**Endogenous SUMO2/3-modified proteins immunoprecipitated from SENP3-knockout human U2OS cells**

SENP3 is a nucleolar SUMO isopeptidase that trims SUMO2/3 chains from its target proteins, several of which are ribosome biogenesis factors. In this experiment, SUMO2/3-conjugated proteins were pulled down with an anti-SUMO2/3 antibody from U2OS osteosarcoma cells in which SENP3 had been knocked out by CRISPR. The pull-down was compared with a parallel control IgG pull-down from the same cells.

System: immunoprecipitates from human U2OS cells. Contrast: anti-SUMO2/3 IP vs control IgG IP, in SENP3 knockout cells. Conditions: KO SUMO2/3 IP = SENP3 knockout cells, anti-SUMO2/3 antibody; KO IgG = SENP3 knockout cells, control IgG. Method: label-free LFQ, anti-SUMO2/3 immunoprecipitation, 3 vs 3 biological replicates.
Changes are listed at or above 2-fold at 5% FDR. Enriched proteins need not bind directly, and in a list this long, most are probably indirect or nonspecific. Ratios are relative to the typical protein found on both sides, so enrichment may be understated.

Of 1471 proteins tested, 236 were enriched.

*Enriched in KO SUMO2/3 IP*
gene_name,name,fold
GTF2I,General transcription factor II-I,4500-fold
TRIM28,Transcription intermediary factor 1-beta,1500-fold
SYMPK,Symplekin,340-fold
SUMO3,Small ubiquitin-related modifier 3,180-fold
LAS1L,Ribosomal biogenesis protein LAS1L,140-fold
SUMO2,Small ubiquitin-related modifier 2,110-fold
TP53BP1,TP53-binding protein 1,110-fold
ADNP,Activity-dependent neuroprotector homeobox protein,100-fold
SART1,U4/U6.U5 tri-snRNP-associated protein 1,73-fold
SUMO1,Small ubiquitin-related modifier 1,53-fold
NOP58,Nucleolar protein 58,51-fold
RANGAP1,Ran GTPase-activating protein 1,44-fold
CHD4,Chromodomain-helicase-DNA-binding protein 4,39-fold
TOP2B,DNA topoisomerase 2-beta,32-fold
SUPT6H,Transcription elongation factor SPT6,27-fold
SARNP,SAP domain-containing ribonucleoprotein,24-fold
UBA2,SUMO-activating enzyme subunit 2,23-fold
FANCI,Fanconi anemia group I protein,21-fold
RBM25,RNA-binding protein 25,17-fold
POGZ,Pogo transposable element with ZNF domain,15-fold
TMPO,"Lamina-associated polypeptide 2, isoforms beta/gamma",12-fold
BCLAF1,Bcl-2-associated transcription factor 1,11-fold
ZMYM4,Zinc finger MYM-type protein 4,11-fold
SMCHD1,Structural maintenance of chromosomes flexible hinge domain-containing protein 1,10-fold
RPS27A,Ubiquitin-ribosomal protein eS31 fusion protein,8.9-fold
SAFB2,Scaffold attachment factor B2,8-fold
RPL36AL,Ribosomal protein eL42-like,7.3-fold
HP1BP3,Heterochromatin protein 1-binding protein 3,7.2-fold
SUPT5H,Transcription elongation factor SPT5,7.2-fold
H2BC21/H2BC3/H2BC17/…,Histone H2B type 2-E,6.1-fold
TMED2,Transmembrane emp24 domain-containing protein 2,5.8-fold
USP39,Ubiquitin carboxyl-terminal hydrolase 39,5.2-fold
TOP2A,DNA topoisomerase 2-alpha,4.7-fold
TATDN1,Deoxyribonuclease TATDN1,4.6-fold
LSS,Lanosterol synthase,4.6-fold
SLC25A6/SLC25A4,ADP/ATP translocase 3,4.4-fold
RPL34,Large ribosomal subunit protein eL34,4.4-fold
NOP56,Nucleolar protein 56,4.4-fold
NUMA1,Nuclear mitotic apparatus protein 1,4.4-fold
RPL26,Large ribosomal subunit protein uL24,4.3-fold
PPP6C,Serine/threonine-protein phosphatase 6 catalytic subunit,4.1-fold
SMARCA1,SWI/SNF-related matrix-associated actin-dependent regulator of chromatin subfamily A member 1,4-fold
H2BC14/H2BC15/H2BC9/…,Histone H2B type 1-M,4-fold
SAFB,Scaffold attachment factor B1,3.8-fold
HACD3,Very-long-chain (3R)-3-hydroxyacyl-CoA dehydratase 3,3.5-fold
RPL21,Large ribosomal subunit protein eL21,3.5-fold
NDUFS1,"NADH-ubiquinone oxidoreductase 75 kDa subunit, mitochondrial",3.2-fold
SF3B1,Splicing factor 3B subunit 1,3.2-fold
RPF2,Ribosome production factor 2 homolog,3.2-fold
ACIN1,Apoptotic chromatin condensation inducer in the nucleus,3.1-fold
SF3B2,Splicing factor 3B subunit 2,3.1-fold
TMED10,Transmembrane emp24 domain-containing protein 10,3.1-fold
PTGES3,Prostaglandin E synthase 3,3.1-fold
ZNF326,DBIRD complex subunit ZNF326,3-fold
DDX18,ATP-dependent RNA helicase DDX18,3-fold
DHCR7,7-dehydrocholesterol reductase,2.9-fold
RPL29,Large ribosomal subunit protein eL29,2.9-fold
RPL6,Large ribosomal subunit protein eL6,2.8-fold
ADD3,Gamma-adducin,2.8-fold
DPP3,Dipeptidyl peptidase 3,2.7-fold
RPL9,Large ribosomal subunit protein uL6,2.7-fold
CFAP20,Cilia- and flagella-associated protein 20,2.7-fold
NOL10,Nucleolar protein 10,2.7-fold
CAPN1,Calpain-1 catalytic subunit,2.7-fold
PNPT1,"Polyribonucleotide nucleotidyltransferase 1, mitochondrial",2.7-fold
PLOD1,"Procollagen-lysine,2-oxoglutarate 5-dioxygenase 1",2.6-fold
RPL15,Large ribosomal subunit protein eL15,2.6-fold
RCC2,Protein RCC2,2.5-fold
TICAM2/TMED7,TIR domain-containing adapter molecule 2,2.4-fold
SMARCC2,SWI/SNF complex subunit SMARCC2,2.4-fold
CRYAB,Alpha-crystallin B chain,2.4-fold
POFUT1,GDP-fucose protein O-fucosyltransferase 1,2.4-fold
CSTF1,Cleavage stimulation factor subunit 1,2.3-fold
NDUFS2,"NADH dehydrogenase [ubiquinone] iron-sulfur protein 2, mitochondrial",2.3-fold
NIPSNAP1,Protein NipSnap homolog 1,2.3-fold
RPL35,Large ribosomal subunit protein uL29,2.3-fold
STT3A,Dolichyl-diphosphooligosaccharide--protein glycosyltransferase subunit STT3A,2.3-fold
MTA2,Metastasis-associated protein MTA2,2.3-fold
PRMT1,Protein arginine N-methyltransferase 1,2.2-fold
BAZ1B,Tyrosine-protein kinase BAZ1B,2.2-fold
OSGEP,tRNA N6-adenosine threonylcarbamoyltransferase,2.2-fold
SLC16A1,Monocarboxylate transporter 1,2.2-fold
RACK1,Small ribosomal subunit protein RACK1,2.2-fold
CSRP1,Cysteine and glycine-rich protein 1,2.2-fold
CTPS1,CTP synthase 1,2.2-fold
LBR,Delta(14)-sterol reductase LBR,2.1-fold
SUCLG1,"Succinate--CoA ligase [ADP/GDP-forming] subunit alpha, mitochondrial",2.1-fold
DDX1,ATP-dependent RNA helicase DDX1,2.1-fold
EIF6,Eukaryotic translation initiation factor 6,2-fold
CSNK1A1/CSNK1A1L,Casein kinase I isoform alpha,2-fold
RPL28,Large ribosomal subunit protein eL28,2-fold
TRIP13,Pachytene checkpoint protein 2 homolog,2-fold
UTP18,U3 small nucleolar RNA-associated protein 18 homolog,2-fold

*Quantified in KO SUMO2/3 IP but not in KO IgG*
gene,protein_name,replicates_detected
ZBTB38,Zinc finger and BTB domain-containing protein 38,3/3
NFRKB,Nuclear factor related to kappa-B-binding protein,3/3
UBE2I,SUMO-conjugating enzyme UBC9,3/3
ZNF462,Zinc finger protein 462,3/3
BRD8,Bromodomain-containing protein 8,3/3
ZNF827,Zinc finger protein 827,3/3
ZNF687,Zinc finger protein 687,3/3
BEND3,BEN domain-containing protein 3,3/3
ZHX1,Zinc fingers and homeoboxes protein 1,3/3
ZBTB20,Zinc finger and BTB domain-containing protein 20,3/3
CTCF,Transcriptional repressor CTCF,3/3
YEATS2,YEATS domain-containing protein 2,3/3
IRF2BP1,Interferon regulatory factor 2-binding protein 1,3/3
PCF11,Pre-mRNA cleavage complex 2 protein Pcf11,3/3
SAP130,Histone deacetylase complex subunit SAP130,3/3
RSF1,Remodeling and spacing factor 1,3/3
L3MBTL2,Lethal(3)malignant brain tumor-like protein 2,3/3
ZNF106,Zinc finger protein 106,3/3
MORC3,MORC family CW-type zinc finger protein 3,3/3
ZHX2,Zinc fingers and homeoboxes protein 2,3/3
NHP2,H/ACA ribonucleoprotein complex subunit 2,3/3
ZNF518A,Zinc finger protein 518A,3/3
PELP1,"Proline-, glutamic acid- and leucine-rich protein 1",3/3
CENPC,Centromere protein C,3/3
BNC2,Zinc finger protein basonuclin-2,3/3
NFIL3,Nuclear factor interleukin-3-regulated protein,3/3
MSANTD4,Myb/SANT-like DNA-binding domain-containing protein 4,3/3
ZNF148,Zinc finger protein 148,3/3
RREB1,Ras-responsive element-binding protein 1,3/3
POLR1G,DNA-directed RNA polymerase I subunit RPA34,3/3
ZBTB2,Zinc finger and BTB domain-containing protein 2,3/3
TERF2IP,Telomeric repeat-binding factor 2-interacting protein 1,3/3
ZC3H14,Zinc finger CCCH domain-containing protein 14,3/3
TRIM24,Transcription intermediary factor 1-alpha,3/3
ZBTB4,Zinc finger and BTB domain-containing protein 4,3/3
ARID4A,AT-rich interactive domain-containing protein 4A,3/3
MKI67,Proliferation marker protein Ki-67,3/3
ZNF444,Zinc finger protein 444,3/3
TERF2,Telomeric repeat-binding factor 2,3/3
ZNF202,Zinc finger protein 202,3/3
CENPB,Major centromere autoantigen B,3/3
TINF2,TERF1-interacting nuclear factor 2,3/3
POLR3D,DNA-directed RNA polymerase III subunit RPC4,3/3
SATB2,DNA-binding protein SATB2,3/3
ZMYM2,Zinc finger MYM-type protein 2,3/3
ZMYM3,Zinc finger MYM-type protein 3,3/3
BCL11B,B-cell lymphoma/leukemia 11B,3/3
GATAD2A,Transcriptional repressor p66-alpha,3/3
PHF14,PHD finger protein 14,3/3
FOSL2,Fos-related antigen 2,3/3
ZBTB9,Zinc finger and BTB domain-containing protein 9,3/3
SMC6,Structural maintenance of chromosomes protein 6,3/3
C14orf93,Uncharacterized protein C14orf93,3/3
ATF4,Cyclic AMP-dependent transcription factor ATF-4,3/3
NR2C2,Nuclear receptor subfamily 2 group C member 2,3/3
SMC5,Structural maintenance of chromosomes protein 5,3/3
SLX4,Structure-specific endonuclease subunit SLX4,3/3
WIZ,Protein Wiz,3/3
RCOR1,REST corepressor 1,3/3
KDM5B,Lysine-specific demethylase 5B,3/3
MBD1,Methyl-CpG-binding domain protein 1,3/3
EGR1,Early growth response protein 1,3/3
RIF1,Telomere-associated protein RIF1,3/3
ZNF629,Zinc finger protein 629,3/3
BPTF,Nucleosome-remodeling factor subunit BPTF,3/3
ZNF646,Zinc finger protein 646,3/3
RLF,Zinc finger protein Rlf,3/3
TEX10,Testis-expressed protein 10,3/3
ZNF292,Zinc finger protein 292,3/3
PNN,Pinin,3/3
BRMS1L,Breast cancer metastasis-suppressor 1-like protein,3/3
TRIM33,E3 ubiquitin-protein ligase TRIM33,3/3
RCOR3,REST corepressor 3,3/3
CBX1,Chromobox protein homolog 1,3/3
CBX3,Chromobox protein homolog 3,3/3
SMARCE1,SWI/SNF-related matrix-associated actin-dependent regulator of chromatin subfamily E member 1,3/3
ZNF800,Zinc finger protein 800,3/3
TASOR2,Protein TASOR 2,3/3
HNRNPR,Heterogeneous nuclear ribonucleoprotein R,3/3
INTS3,Integrator complex subunit 3,3/3
SUPT7L,STAGA complex 65 subunit gamma,3/3
ADNP2,Activity-dependent neuroprotector homeobox protein 2,3/3
ZNF280C,Zinc finger protein 280C,3/3
THOC1,THO complex subunit 1,3/3
NPM3,Nucleoplasmin-3,3/3
SRBD1,S1 RNA-binding domain-containing protein 1,3/3
CIZ1,Cip1-interacting zinc finger protein,3/3
EHMT1,Histone-lysine N-methyltransferase EHMT1,3/3
BEND7,BEN domain-containing protein 7,3/3
CASP8AP2,CASP8-associated protein 2,3/3
CENPU,Centromere protein U,3/3
ERCC4,DNA repair endonuclease XPF,3/3
ZNF451,E3 SUMO-protein ligase ZNF451,3/3
C5orf24,UPF0461 protein C5orf24,3/3
TAF12,Transcription initiation factor TFIID subunit 12,3/3
TAF5,Transcription initiation factor TFIID subunit 5,3/3
HDAC2,Histone deacetylase 2,3/3
ZNF777,Zinc finger protein 777,3/3
KDM2B,Lysine-specific demethylase 2B,3/3
GLI3,Transcriptional activator GLI3,3/3
GON4L,GON-4-like protein,3/3
PROX1,Prospero homeobox protein 1,3/3
ZNF592,Zinc finger protein 592,3/3
POGK,Pogo transposable element with KRAB domain,3/3
CLP1,Polyribonucleotide 5'-hydroxyl-kinase Clp1,3/3
CUX1,Homeobox protein cut-like 1,3/3
JUN,Transcription factor Jun,3/3
ANAPC4,Anaphase-promoting complex subunit 4,3/3
BCORL1,BCL-6 corepressor-like protein 1,3/3
ZNF263,Zinc finger protein 263,3/3
ZNF532,Zinc finger protein 532,3/3
ZKSCAN1,Zinc finger protein with KRAB and SCAN domains 1,3/3
KMT2C,Histone-lysine N-methyltransferase 2C,3/3
NAB2,NGFI-A-binding protein 2,3/3
MBTD1,MBT domain-containing protein 1,3/3
ZNF711,Zinc finger protein 711,3/3
KMT2D,Histone-lysine N-methyltransferase 2D,3/3
COIL,Coilin,3/3
ZBTB25,Zinc finger and BTB domain-containing protein 25,3/3
METAP1,Methionine aminopeptidase 1,3/3
ZZZ3,ZZ-type zinc finger-containing protein 3,3/3
PHF12,PHD finger protein 12,3/3
PRDM11,PR domain-containing protein 11,3/3
BHLHE40,Class E basic helix-loop-helix protein 40,3/3
DERL1,Derlin-1,3/3
SNW1,SNW domain-containing protein 1,3/3
NSMCE1,Non-structural maintenance of chromosomes element 1 homolog,3/3
FN3KRP,Ketosamine-3-kinase,3/3
HEATR1,HEAT repeat-containing protein 1,3/3
POLR3E,DNA-directed RNA polymerase III subunit RPC5,3/3
SALL1,Sal-like protein 1,3/3
TRPS1,Zinc finger transcription factor Trps1,3/3
RAB11FIP1/RAB11FIP2,Rab11 family-interacting protein 1,3/3
ZNF496,Zinc finger protein 496,3/3
RPL37A,Large ribosomal subunit protein eL43,3/3
GTF2IRD1,General transcription factor II-I repeat domain-containing protein 1,3/3
ZSCAN25,Zinc finger and SCAN domain-containing protein 25,3/3
ZBTB5,Zinc finger and BTB domain-containing protein 5,3/3
HM13,Signal peptide peptidase,3/3
DPF2,Zinc finger protein ubi-d4,3/3
PRPF40A,Pre-mRNA-processing factor 40 homolog A,3/3
SMARCC1,SWI/SNF complex subunit SMARCC1,3/3
ZNF579,Zinc finger protein 579,3/3

GTF2I and TRIM28 are the most strongly enriched proteins, followed by other established SUMO2/3 substrates and by SUMO1, SUMO2 and SUMO3 themselves. The ribosome biogenesis factor LAS1L is among the top hits, as are TP53BP1 and the nucleolar protein NOP58. The SUMO-conjugating enzyme UBE2I was detected only in the SUMO2/3 pull-down.